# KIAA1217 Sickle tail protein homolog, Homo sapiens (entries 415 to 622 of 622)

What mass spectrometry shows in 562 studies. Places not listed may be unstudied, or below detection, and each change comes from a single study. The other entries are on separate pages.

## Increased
• Inflachromene (5 days) vs untreated — proliferative early-passage human IMR90 lung fibroblasts — 1.5x (n=3)
• DMAG-17 (3 days) vs untreated — proliferative early-passage human IMR90 lung fibroblasts — 3.3x (n=3)
• replicative senescence vs proliferative cells — human IMR90 lung fibroblasts — 2.1x (n=4)
• replicative senescence vs proliferative — human IMR90 lung fibroblasts — 1.6x (n=4)
• replicative senescence vs proliferative, both treated with 8 uM Bortezomib for 4 h — human IMR90 lung fibroblasts — 1.6x (n=4)
• induced hepatocytes vs iPSCs, both control — induced hepatocytes differentiated from human iPSCs in culture vs human induced pluripotent stem cells — 1.8x (n=5)
• 9 days of differentiation vs undifferentiated iPSCs — human iPSC-derived NGN2-induced glial-free excitatory neurons (igNeurons) differentiated from iPSCs — 9.3x (n=3)
• day 40 neurons vs undifferentiated iPSCs — human iPSC-derived NGN2-induced glial-free excitatory neurons (igNeurons) differentiated from iPSCs — 2.5x (n=3)
• pro-fibrotic conditions (no bFGF, higher seeding density) vs control (bFGF) — decellularized extracellular matrix deposited by iPSC-derived cardiac fibroblasts — 1.9x (n=3)
• day 17 of differentiation vs day 0 — human induced pluripotent stem cells differentiated into keratinocytes in culture — 3.8x (n=5)
• day 3 of neuronal differentiation vs undifferentiated iPSCs — human KOLF2.1J iPSCs differentiated into neurons in culture — 1.6x (n=5)
• day 7 of neuronal differentiation vs undifferentiated iPSCs — human KOLF2.1J iPSCs differentiated into neurons in culture — 2.9x (n=5)
• day 10 of neuronal differentiation vs undifferentiated iPSCs — human KOLF2.1J iPSCs differentiated into neurons in culture — 3.5x (n=5)
• day 14 of neuronal differentiation vs undifferentiated iPSCs — human KOLF2.1J iPSCs differentiated into neurons in culture — 5.2x (n=5); this study has 2 more such comparisons
• day 9 of differentiation vs day 0 iPSCs — human Ff-I01 iPSCs differentiated into hepatocyte-like cells in 2D culture — 1.6x (n=3)
• day 11 of differentiation vs day 0 iPSCs — human Ff-I01 iPSCs differentiated into hepatocyte-like cells in 2D culture — 2.2x (n=3)
• day 13 of differentiation vs day 0 iPSCs — human Ff-I01 iPSCs differentiated into hepatocyte-like cells in 2D culture — 3.5x (n=3)
• day 17 of differentiation vs day 0 iPSCs — human Ff-I01 iPSCs differentiated into hepatocyte-like cells in 2D culture — 3.3x (n=2)
• day 21 of differentiation vs day 0 iPSCs — human Ff-I01 iPSCs differentiated into hepatocyte-like cells in 2D culture — 2x (n=3)
• erdafitinib-resistant vs parental — human JMSU1 bladder cancer cells — 2x (n=3)
• chronic BRAF-inhibitor resistant vs parental, both DMSO-treated — human K029A melanoma cells — 7.4x (n=3)
• MALAT1 knockdown vs negative control — human LM3 hepatocellular carcinoma cells — quantified only in MALAT1 knockdown (n=3)
• FGF2 (24 h) vs control — human MCF-7 breast cancer cells — 1.9x (n=3)
• FGF4 (24 h) vs control — human MCF-7 breast cancer cells — 1.7x (n=3)
• tamoxifen-resistant (TAMR) cells with 4-hydroxytamoxifen vs parental cells in normal medium — human MCF7 breast cancer cells — 1.7x (n=3)
• palbociclib (7 days) vs DMSO, in serum-containing medium — human MDA-MB-231 breast cancer cells — 1.6x (n=2)
• palbociclib (7 days) vs DMSO, serum-free medium for the last 24 h — human MDA-MB-231 breast cancer cells — 1.3x (n=3)
• MDA-MB-231 triple-negative breast cancer cells vs non-tumorigenic MCF-10A cells — human MDA-MB-231 breast cancer cells vs human MCF-10A breast epithelial cells — 5.4x (n=9)
• radioresistant vs parental (radiosensitive) — human MDA-MB-231 triple-negative breast cancer cells — 4.2x (n=3)
• IGF1 supplementation vs none, day 10 of differentiation — primary human myotubes differentiated in culture from skeletal muscle myoblasts in serum-free medium — 1.6x (n=4)
• day 10 vs day 1 of differentiation, without IGF1 — primary human myotubes differentiated in culture from skeletal muscle myoblasts in serum-free medium — 1.9x (n=4)
• day 10 vs day 1 of differentiation, with IGF1 — primary human myotubes differentiated in culture from skeletal muscle myoblasts in serum-free medium — 2.9x (n=4)
• 3 nM carfilzomib (16 h) vs DMSO — human OPM2 multiple myeloma cells — 1.4x (n=3)
• 5 uM brequinar (24 h) vs DMSO — human PaTu-8902 pancreatic cancer cells — 1.4x (n=3)
• 500 nM brequinar (7 days) vs DMSO — human PaTu-8902 pancreatic cancer cells — 1.5x (n=3)
• 5 uM brequinar (7 days) vs DMSO — human PaTu-8902 pancreatic cancer cells — 2.2x (n=3)
• castration-resistant VCaP-CR vs hormone-naive VCaP tumours — orthotopic tumours from human VCaP prostate cancer cells grown in the prostate of male nude mice — 2.5x (n=3)
• Pladienolide B (1.5 nM, 48 h) vs untreated — human SW620 colorectal adenocarcinoma cells — 1.3x (n=3)
• Semliki Forest virus infection vs mock — human THP-1 cells — 12x (n=4)

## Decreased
• 22Rv1 prostate cancer cells vs benign RWPE-1 cells, both in MEM — human 22Rv1 prostate cancer cells vs human RWPE-1 benign prostate epithelial cells — 9.7x (n=3)
• adrenocortical tumour vs normal adrenal tissue — adrenal gland tissue from children — 3.4x (n=32)
• prototypic OROV BeAn infection vs mock — brain organoids derived from human induced pluripotent stem cells — 1.6x (n=3)
• colorectal cancer vs adenoma — colorectal carcinoma tissue vs colorectal adenoma tissue — 1.7x (n=30)
• cortical organoids (IDMA medium) vs undifferentiated iPSCs — 10-week cortical organoids differentiated from human induced pluripotent stem cells vs human induced pluripotent stem cells (UCLiOO017-A-1 line) — quantified only in iPSC (n=3)
• conversion into adipocyte-like cells vs non-converted fibroblasts — normal human dermal fibroblasts cultured in vitro — quantified only in Fibroblasts (n=6)
• 60 days of differentiation vs undifferentiated stem cells — human neocortex-derived neuroepithelial stem cell cultures — 4.4x (n=3)
• 5 µM FRB56 vs untreated — patient-derived GNS166 glioma stem cells cultured as adherent neural stem cell cultures — 1.7x (n=4)
• MFN2-FLAG re-expression vs MFN2 knockout — human HEK293 cells — 1.9x (n=5)
• abasic-modified miR-34a vs negative control siRNA — human HEK293T cells — 1.3x (n=5)
• MG132 vs DMSO in complete medium — human HEK293T cells — 2.8x (n=4)
• MLN4924 vs DMSO in complete medium — human HEK293T cells — 2.1x (n=4)
• MG132 vs DMSO in cysteine-free medium — human HEK293T cells — 2.5x (n=4)
• MLN4924 vs DMSO in cysteine-free medium — human HEK293T cells — 1.7x (n=4)
• Ngn2-induced neurons (18 days) vs hiPSCs — human hiPSC-derived Ngn2-induced neurons vs human hiPSCs — 2.6x (n=2)
• day 1 vs day 0 of neuronal differentiation — H9 human embryonic stem cells differentiating into induced neurons by NGN2 induction — 1.4x (n=2)
• day 2 vs day 0 of neuronal differentiation — H9 human embryonic stem cells differentiating into induced neurons by NGN2 induction — 1.8x (n=2)
• day 4 vs day 0 of neuronal differentiation — H9 human embryonic stem cells differentiating into induced neurons by NGN2 induction — 2.7x (n=2)
• day 6 vs day 0 of neuronal differentiation — H9 human embryonic stem cells differentiating into induced neurons by NGN2 induction — 2.8x (n=2); this study has 4 more such comparisons
• day 7 of neuronal induction vs undifferentiated iPSCs — human iPSC-derived cells carrying doxycycline-inducible NGN2, cultured feeder-free — quantified only in iPSC (n=3)
• day 14 of neuronal induction vs undifferentiated iPSCs — human iPSC-derived cells carrying doxycycline-inducible NGN2, cultured feeder-free — 3.7x (n=3)
• day 60 vs day 5 of maturation, wild type — human iPSC-derived cardiomyocytes — 7.6x (n=3)
• day 60 vs day 5 of maturation, cTnC D65A mutant — human iPSC-derived cardiomyocytes — 16x (n=3)
• day 5 vs day 0 of doxycycline-induced NGN3 differentiation — human NGN3-inducible iPSC-derived neurons (NGN3m line) differentiated in culture — quantified only in Day 0 (n=3)
• day 4 of differentiation vs day 0 iPSCs — human Ff-I01 iPSCs differentiated into hepatocyte-like cells in 2D culture — 1.7x (n=2)
• severe alcohol-related hepatitis vs healthy liver — RIPA-insoluble protein fraction of human liver tissue — 3.4x (n=11)
• LNCaP prostate cancer cells vs benign RWPE-1 cells, both in MEM — human LNCaP prostate cancer cells vs human RWPE-1 benign prostate epithelial cells — 1.6x (n=3)
• large cell neuroendocrine carcinoma vs adenocarcinoma — early-stage non-small cell lung cancer tumours — 1.5x (n=10)
• TGF-β1 vs untreated — human LX-2 hepatic stellate cell line lysates — 1.5x (n=6)
• TGF-β1 (10 days) vs untreated — human MCF10A cells — 1.3x (n=2)
• long-term estrogen-deprived (LTED) vs parental, both serum-starved and unstimulated — human MCF7 breast cancer cells — 3x (n=3)
• long-term estrogen-deprived (LTED) cells in their own estrogen-free medium vs parental cells in normal medium — human MCF7 breast cancer cells — 3.1x (n=3)
• long-term estrogen deprivation vs parental regular medium — human MCF7 breast cancer cells — 4x (n=3)
• formalin-fixed paraffin-embedded vs fresh frozen preservation — WHO grade I meningioma tumour tissue from patients — 2.2x (n=8)
• M1 polarization (LPS + IFN-gamma) vs M2 polarization (IL-4 + IL-13) — in vitro polarized macrophages derived from blood monocytes of healthy donors — quantified only in M2 macrophages (n=3)
• TGF-beta (24 h) vs unstimulated — human NCI-H1975 lung carcinoma cells — quantified only in H1975 unstimulated (n=3)
• signet ring carcinoma cells vs non-cancerous epithelial cells — laser-microdissected cells from formalin-fixed prostate tissue of a patient with signet ring cell carcinoma — 3.1x (n=3)
• day 3 vs day 0 of neuronal induction, 2D culture — human ReNcell neural stem cells differentiated into neurons — 1.4x (n=2)
• rosiglitazone vs DMSO (4 days) — in vitro differentiated human SGBS adipocytes — 1.7x (n=4)
• 10 µM TBBPA vs DMSO (4 days) — in vitro differentiated human SGBS adipocytes — 2x (n=4)
• 10 µM TBBPS vs DMSO (4 days) — in vitro differentiated human SGBS adipocytes — 2x (n=4)
• 10 µM TCBPA vs DMSO (4 days) — in vitro differentiated human SGBS adipocytes — 1.9x (n=4); this study has 4 more such comparisons
• differentiation for 10 days vs undifferentiated, wild type — human SH-SY5Y neuroblastoma cells — 2.1x (n=3)
• 2 days after wounding vs 1 day after wounding — full-thickness skin biopsies from leg wounds of healthy older adults — 1.5x (n=14)
• 7 days after wounding vs 1 day after wounding — full-thickness skin biopsies from leg wounds of healthy older adults — 2.1x (n=14)
• day 90 vs day 60 — intact dorsal forebrain-enriched telencephalic organoids grown from human H9 embryonic stem cells — 1.6x (n=3)
• type B3 thymoma vs type A thymoma — human thymus tissue — 2.2x (n=5)
• 10 µM ALGERNON (72 h) vs untreated — human U251 glioblastoma cells — 1.6x (n=3)
• TBXT-inhibiting DARPin D4 vs control DARPin E3_5, both with non-targeting sgRNA — human UM-Chor1 chordoma cells expressing Cas9 — 2.6x (n=3)
• TBXT-inhibiting DARPin D4 vs control DARPin E3_5, both with IGFBP3 knockout — human UM-Chor1 chordoma cells expressing Cas9 — 2.1x (n=3)

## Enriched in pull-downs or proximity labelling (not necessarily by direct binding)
• 3xFLAG-AMBRA1 pull-down vs 3xFLAG alone — anti-FLAG pull-downs from human CHLA-06 atypical teratoid rhabdoid tumor cells — 2.2x (n=5)
• ARID1A antibody pull-down vs IgG control — anti-ARID1A co-immunoprecipitations from human HBLAK urothelial cells — quantified only in ARID1A IP (n=3)
• PSMA4-miniTurbo pull-down vs miniTurbo-only control pull-down, both untreated — streptavidin pull-downs of biotinylated proteins from human HEK293 (Flp-In T-REx) cells expressing PSMA4-miniTurbo vs streptavidin pull-downs of biotinylated proteins from human HEK293 (Flp-In T-REx) cells expressing miniTurbo alone — 3.1x (n=4)
• EPHB6-BirA*-FLAG pull-down vs YFP-BirA*-FLAG control — streptavidin pull-downs from human Flp-In T-REx HEK293 cells expressing BirA* fusion proteins, treated with tetracycline and biotin — 8x (n=3)
• late endosome/lysosome APEX2 (LAMTOR1) vs cytosolic APEX2 (NES) — streptavidin pull-downs of APEX2-biotinylated proteins from human HEK293T cells — 5.7x (n=3)
• EPHA2-BirA*-FLAG BioID vs YFP-BirA*-FLAG control — streptavidin pull-downs from human HEK293 T-REx cells expressing BirA*-FLAG fusions, induced with tetracycline and treated with biotin — 4.8x (n=3)
• PRICKLE3 miniTurboID vs miniTurboID alone — streptavidin pull-downs of biotinylated proteins from human HEK293 T-REx cells expressing miniTurboID-V5 — 5.9x (n=5)
• BirA-alpha-catenin pull-down vs BirA empty vector — streptavidin pull-downs from human Hep3B hepatocellular carcinoma cells expressing doxycycline-induced BirA-tagged proteins — quantified only in BirA-CTNNA1 (n=4)
• BirA-alpha-catenin pull-down vs BirA empty vector — streptavidin pull-downs from human HLF hepatocellular carcinoma cells expressing doxycycline-induced BirA-tagged proteins — quantified only in BirA-CTNNA1 (n=3)
• BirA-YAP pull-down vs BirA empty — streptavidin BioID pull-downs from human LX-2 hepatic stellate cells — 21x (n=3)
• BirA-TAZ pull-down vs BirA empty — streptavidin BioID pull-downs from human LX-2 hepatic stellate cells — 42x (n=3)
• FLAG-GFP PPP2R1A pull-down vs FLAG-GFP alone — FLAG-GFP tandem affinity purifications from human MCF10A cells — quantified only in MCF10A PPP2R1A (n=3)
• anti-BOLL pull-down vs IgG control pull-down — immunoprecipitates from oocyte-like cells differentiated from human H9 embryonic stem cells with BMP4 and BOLL overexpression — 4.5x (n=2)
• MX2-TurboID fusion vs TurboID released from MX2 (T2A control), no interferon — streptavidin pull-downs of biotinylated proteins from human U87-MG cells expressing doxycycline-induced MX2 constructs with TurboID — 3x (n=4)
• MX2-TurboID fusion vs TurboID released from MX2 (T2A control), both infected with HSV-1 — streptavidin pull-downs of biotinylated proteins from human U87-MG cells expressing doxycycline-induced MX2 constructs with TurboID — 4.7x (n=4)
• ARID1A antibody pull-down vs IgG control — anti-ARID1A co-immunoprecipitations from human UROtsa urothelial cells — 420x (n=3)

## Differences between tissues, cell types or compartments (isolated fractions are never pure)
• late vs early endosomes, infected without amphotericin B — Homo sapiens A549 cells — 3.3x lower (n=3)
• primary adipocytes vs stromal vascular fraction — Homo sapiens — 7.9x lower (n=7)
• FOXJ1-positive vs FOXJ1-negative epithelium — laser-microdissected epithelial cells from human fallopian tube lesions and high-grade serous carcinoma — 1.5x lower (n=25)
• hepatic stellate cells vs hepatocytes — Homo sapiens — 45x lower (n=3)
• HepG2 cells vs PH5CH hepatocytes — Homo sapiens — 11x higher (n=3)
• HT-29 cells vs iPSCs — Homo sapiens — 1.9x higher (n=3)
• KURAMOCHI vs OVSAHO cells — Homo sapiens — 3.7x higher (n=6)
• KURAMOCHI vs NIHOVCAR3 cells — Homo sapiens — 3.9x higher (n=6)
• KURAMOCHI vs CAOV3 cells — Homo sapiens — 2.9x higher (n=6)
• liver sinusoidal endothelial cells vs hepatocytes — Homo sapiens — 4.2x lower (n=3)
• ductal organoids vs exocrine tissue — Homo sapiens — 4.2x higher (n=2)
• islets vs exocrine tissue, non-pregnant — Homo sapiens — 1.7x lower (n=6)
• stroma vs tumor epithelium — Homo sapiens — 2.2x higher (n=15)
• RKO cells vs iPSCs — Homo sapiens — 2.6x lower (n=3)
• fibroblast-like synoviocytes vs mesenchymal stromal cells — Homo sapiens — 4.2x lower (n=5)

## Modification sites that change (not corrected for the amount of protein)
• S1001 phosphorylation (Q5T5P2): 10% serum (10 min) vs untreated — human HaCaT cells — 5.6x lower (n=4)
• S1030 phosphorylation (Q5T5P2): cisplatin for 24 h vs untreated, V5-CT45 cells — human OVCAR5 ovarian cancer cells — quantified only in CT45 untreated (n=4)
• S1030 phosphorylation (Q5T5P2): GLP-1 (100 nM) vs buffer with 10 mM glucose — human pancreatic islets from an organ donor — 2x lower (n=4)
• S1044 phosphorylation (Q5T5P2): 10% serum (10 min) vs untreated — human cardiac myocytes (HCM) in culture — 1.6x higher (n=4)
• S1044 phosphorylation (Q5T5P2): cisplatin for 24 h vs untreated, V5-CT45 cells — human OVCAR5 ovarian cancer cells — 3.4x higher (n=4)
• S1044 phosphorylation (Q5T5P2): DYRK1A(WT)-SFB overexpression vs parental — human RPE-1 retinal pigment epithelial cells — 2x higher (n=4)
• S1084 phosphorylation (Q5T5P2): Prostetin (250 nM, 1 h) vs DMSO, both stimulated with bFGF — human D425 medulloblastoma cells — 2x lower (n=3)
• S1085 phosphorylation (Q5T5P2): 10% serum (10 min) vs untreated — human cardiac myocytes (HCM) in culture — 15x higher (n=4)
• S121 phosphorylation (Q5T5P2): 8 days vs 0 min of differentiation — human pluripotent stem cells differentiating into cerebral organoids — 2x higher (n=4)
• S1250 phosphorylation (Q5T5P2): 10% serum (10 min) vs untreated — human ML-1 cells — 4.1x lower (n=4)
• S1461 phosphorylation (Q5T5P2): MRTX1257 (72 h) vs DMSO — human SW837 colorectal cancer cells — 1.3x higher (n=4)
• S1551 phosphorylation (Q5T5P2): 10% serum (10 min) vs untreated — human BT-474 cells — 1.8x higher (n=4)
• S1551 phosphorylation (Q5T5P2): 10% serum (10 min) vs untreated — human DLD-1 cells — 2.7x higher (n=4)
• S1551 phosphorylation (Q5T5P2): MRTX1257 (24 h) vs DMSO — human NCI-H358 lung cancer cells — 1.5x lower (n=4)
• S1551 phosphorylation (Q5T5P2): 10% serum (10 min) vs untreated — human ML-1 cells — 6.5x higher (n=4)
• S1568 phosphorylation (Q5T5P2): MRTX1257 (24 h) vs DMSO — human NCI-H358 lung cancer cells — 1.7x lower (n=4)
• S1568 phosphorylation (Q5T5P2): FGF4 (1 h) vs untreated — human MCF-7 breast cancer cells — 2.9x higher (n=3)
• S1568 phosphorylation (Q5T5P2): long-term estrogen-deprived (LTED) cells in their own estrogen-free medium vs parental cells in normal medium — human MCF7 breast cancer cells — 7.1x lower (n=3)
• S1568 phosphorylation (Q5T5P2): 4 days vs 0 min of differentiation — human pluripotent stem cells differentiating into cerebral organoids — 2.1x lower (n=4)
• S1568 phosphorylation (Q5T5P2): 8 days vs 0 min of differentiation — human pluripotent stem cells differentiating into cerebral organoids — 2.1x lower (n=4)
• S1650 phosphorylation (Q5T5P2): hypoxia and glucose deprivation vs normoxia and glucose-replete — human 5637 bladder cancer cells — 2.1x lower (n=3)
• S1650 phosphorylation (Q5T5P2): 10% serum (10 min) vs untreated — human cardiac myocytes (HCM) in culture — 1.7x higher (n=4)
• S1650 phosphorylation (Q5T5P2): 10% serum (10 min) vs untreated — human DLD-1 cells — 1.6x higher (n=4)
• S1650 phosphorylation (Q5T5P2): 4 days vs 0 min of differentiation — human pluripotent stem cells differentiating into cerebral organoids — 1.5x lower (n=4)
• S1650 phosphorylation (Q5T5P2): 8 days vs 0 min of differentiation — human pluripotent stem cells differentiating into cerebral organoids — 1.5x lower (n=4)
• S1668 phosphorylation (Q5T5P2): okadaic acid vs untreated — human retinal pigment epithelial cells — 3.2x higher (n=3)
• S1684 phosphorylation (Q5T5P2): 10% serum (10 min) vs untreated — human DLD-1 cells — 1.8x higher (n=4)
• S1684 phosphorylation (Q5T5P2): 10% serum (10 min) vs untreated — human ML-1 cells — 1.7x higher (n=4)
• S169 phosphorylation (Q5T5P2): 10% serum (10 min) vs untreated — human BT-474 cells — 1.5x lower (n=4)
• S169 phosphorylation (Q5T5P2): 2 µM rosiglitazone vs solvent control — differentiated human SGBS adipocytes at day 12 — 3.7x higher (n=4)
• S169 phosphorylation (Q5T5P2): differentiated adipocytes (solvent) vs preadipocytes — differentiated human SGBS adipocytes at day 12 vs human SGBS preadipocytes — quantified only in solvent (n=4)
• S169 phosphorylation (Q5T5P2): 4 days vs 0 min of differentiation — human pluripotent stem cells differentiating into cerebral organoids — 2.6x higher (n=4)
• S169 phosphorylation (Q5T5P2): 8 days vs 0 min of differentiation — human pluripotent stem cells differentiating into cerebral organoids — 3.3x higher (n=4)
• S169 phosphorylation (Q5T5P2): LB-100 (4 µM, 12 h) vs untreated — human SW-480 colorectal adenocarcinoma cells — 1.9x higher (n=4)
• S1739 phosphorylation (Q5T5P2): USP7 inhibitor (2 h) vs untreated — human retinal pigment epithelial cells — 2.6x higher (n=3)
• S1739 phosphorylation (Q5T5P2): USP7 inhibitor (4 h) vs untreated — human retinal pigment epithelial cells — 2.7x higher (n=2)
• S1739 phosphorylation (Q5T5P2): okadaic acid vs untreated — human retinal pigment epithelial cells — 2.4x higher (n=3)
• S1794 phosphorylation (Q5T5P2): 10% serum (10 min) vs untreated — human BT-474 cells — 1.7x higher (n=4)
• S1794 phosphorylation (Q5T5P2): 4 days vs 0 min of differentiation — human pluripotent stem cells differentiating into cerebral organoids — 2x higher (n=4)
• S1794 phosphorylation (Q5T5P2): 8 days vs 0 min of differentiation — human pluripotent stem cells differentiating into cerebral organoids — 1.8x higher (n=4)
• S1806 phosphorylation (Q5T5P2): Salmonella infection (30 min) vs uninfected — human HCT116 cells — 2.1x higher (n=3)
• S1895 phosphorylation (Q5T5P2): DYRK1A(WT)-SFB overexpression vs parental — human RPE-1 retinal pigment epithelial cells — 1.7x higher (n=4)
• S1899 phosphorylation (Q5T5P2): 10% serum (10 min) vs untreated — human cardiac myocytes (HCM) in culture — 2.1x higher (n=4)
• S1899 phosphorylation (Q5T5P2): 10% serum (10 min) vs untreated — human ML-1 cells — 2.8x higher (n=4)
• S326 phosphorylation (Q5T5P2): 10% serum (10 min) vs untreated — human DLD-1 cells — 3.6x lower (n=4)
• S326 phosphorylation (Q5T5P2): 10% serum (10 min) vs untreated — human HaCaT cells — 2.8x lower (n=4)
• S353 phosphorylation (Q5T5P2): 10% serum (10 min) vs untreated — human cardiac myocytes (HCM) in culture — 130x higher (n=4)
• S353 phosphorylation (Q5T5P2): 10% serum (10 min) vs untreated — human HaCaT cells — 150x higher (n=4)
• S353 phosphorylation (Q5T5P2): 10% serum (10 min) vs untreated — human ML-1 cells — 200x higher (n=4)
• S357 phosphorylation (Q5T5P2): CT45 siRNA vs control siRNA, carboplatin — human 59M ovarian cancer cells — 5x lower (n=4)
• S357 phosphorylation (Q5T5P2): 10% serum (10 min) vs untreated — human cardiac myocytes (HCM) in culture — 2.2x lower (n=4)
• S357 phosphorylation (Q5T5P2): 10% serum (10 min) vs untreated — human DLD-1 cells — 1.7x lower (n=4)
• S357 phosphorylation (Q5T5P2): 10% serum (10 min) vs untreated — human HaCaT cells — 2x lower (n=4)
• S357 phosphorylation (Q5T5P2): 10 µM ALGERNON (72 h) vs untreated — human U251 glioblastoma cells — 2.3x lower (n=4)
• S361 phosphorylation (Q5T5P2): CT45 siRNA vs control siRNA, untreated — human 59M ovarian cancer cells — 1.8x lower (n=4)
• S361 phosphorylation (Q5T5P2): CT45 siRNA vs control siRNA, carboplatin — human 59M ovarian cancer cells — 5x lower (n=4)
• S361 phosphorylation (Q5T5P2): MRTX1257 (24 h) vs DMSO — human NCI-H358 lung cancer cells — 1.4x higher (n=4)
• S361 phosphorylation (Q5T5P2): MRTX1257 (72 h) vs DMSO — human NCI-H358 lung cancer cells — 1.7x higher (n=4)
• S361 phosphorylation (Q5T5P2): MRTX1257 (24 h) vs DMSO — human MIA PaCa-2 pancreatic cancer cells — 1.7x higher (n=4)
• S361 phosphorylation (Q5T5P2): DYRK1B-SFB overexpression (doxycycline, 36 h) vs DYRK1B control line — human RPE1 epithelial cells — 2.1x higher (n=2)
• S361 phosphorylation (Q5T5P2): 8 days vs 0 min of differentiation — human pluripotent stem cells differentiating into cerebral organoids — 1.4x higher (n=4)
• S361 phosphorylation (Q5T5P2): MRTX1257 (24 h) vs DMSO — human SW837 colorectal cancer cells — 1.3x higher (n=4)
• S361 phosphorylation (Q5T5P2): MRTX1257 (72 h) vs DMSO — human SW837 colorectal cancer cells — 1.6x higher (n=4)
• S361 phosphorylation (Q5T5P2): 10 µM ALGERNON (72 h) vs untreated — human U251 glioblastoma cells — 2.8x lower (n=4)
• S474 phosphorylation (Q5T5P2): 10% serum (10 min) vs untreated — human ML-1 cells — 2.4x higher (n=4)
• S505 phosphorylation (Q5T5P2): 10% serum (10 min) vs untreated — human HaCaT cells — 2.1x lower (n=4)
• S809 phosphorylation (Q5T5P2): 10% serum (10 min) vs untreated — human BT-474 cells — 2.2x higher (n=4)
• T1637 phosphorylation (Q5T5P2): 10% serum (10 min) vs untreated — human HaCaT cells — 4.2x lower (n=4)
• T1760 phosphorylation (Q5T5P2): Prostetin (250 nM, 1 h) vs DMSO, both stimulated with bFGF — human D425 medulloblastoma cells — 2.4x lower (n=3)
• T1793 phosphorylation (Q5T5P2): 4 days vs 0 min of differentiation — human pluripotent stem cells differentiating into cerebral organoids — 1.7x higher (n=4)
• T1793 phosphorylation (Q5T5P2): 8 days vs 0 min of differentiation — human pluripotent stem cells differentiating into cerebral organoids — 2x higher (n=4)
• T470 phosphorylation (Q5T5P2): long-term estrogen-deprived (LTED) vs parental, both serum-starved and unstimulated — human MCF7 breast cancer cells — 26x lower (n=3)
• T470 phosphorylation (Q5T5P2): long-term estrogen-deprived (LTED) cells in their own estrogen-free medium vs parental cells in normal medium — human MCF7 breast cancer cells — 6.6x lower (n=3)
• T470 phosphorylation (Q5T5P2): 10% serum (10 min) vs untreated — human ML-1 cells — 2.4x higher (n=4)
• T68 phosphorylation (Q5T5P2): vvDD-IL2 vaccinia virus infection vs mock — human PANC-1 pancreatic carcinoma cells — 1.4x lower (n=4)
• T68 phosphorylation (Q5T5P2): 4 days vs 0 min of differentiation — human pluripotent stem cells differentiating into cerebral organoids — 2.9x higher (n=4)
• T68 phosphorylation (Q5T5P2): 8 days vs 0 min of differentiation — human pluripotent stem cells differentiating into cerebral organoids — 5.5x higher (n=4)
• Y1194 phosphotyrosine (Q5T5P2): BTK L528W vs wild-type BTK, both DMSO-treated — human TMD8 lymphoma cells expressing BTK — 1.7x higher (n=2)
• Y1194 phosphotyrosine (Q5T5P2): pirtobrutinib vs DMSO in wild-type BTK cells — human TMD8 lymphoma cells expressing BTK — 2.4x higher (n=2)
• Y1194 phosphotyrosine (Q5T5P2): pirtobrutinib vs DMSO in BTK L528W cells — human TMD8 lymphoma cells expressing BTK — 1.6x higher (n=3)
• Y244 phosphorylation (Q5T5P2): PTPRK knockout vs wild type — human MCF10A cells, confluent, 24 h after medium change — 2.6x higher (n=3)
• Y387 phosphotyrosine (Q5T5P2): pirtobrutinib vs DMSO in BTK L528W cells — human TMD8 lymphoma cells expressing BTK — 1.6x lower (n=3)
• Y397 phosphotyrosine (Q5T5P2): pirtobrutinib vs DMSO in BTK L528W cells — human TMD8 lymphoma cells expressing BTK — 1.5x lower (n=3)
• Y397 phosphotyrosine (Q5T5P2): ETC-159 (56 h) vs vehicle — orthotopic xenograft tumours of human HPAF-II pancreatic cancer cells in NSG mice — quantified only in vehicle (n=5)
• Y490 phosphorylation (Q5T5P2): 10% serum (10 min) vs untreated — human HaCaT cells — 7.8x lower (n=4)
• Y548 phosphotyrosine (Q5T5P2): BTK L528W vs wild-type BTK, both DMSO-treated — human TMD8 lymphoma cells expressing BTK — 1.4x lower (n=2)
• Y548 phosphotyrosine (Q5T5P2): pirtobrutinib vs DMSO in wild-type BTK cells — human TMD8 lymphoma cells expressing BTK — 1.9x lower (n=2)
• Y548 phosphotyrosine (Q5T5P2): pirtobrutinib vs DMSO in BTK L528W cells — human TMD8 lymphoma cells expressing BTK — 2.4x lower (n=3)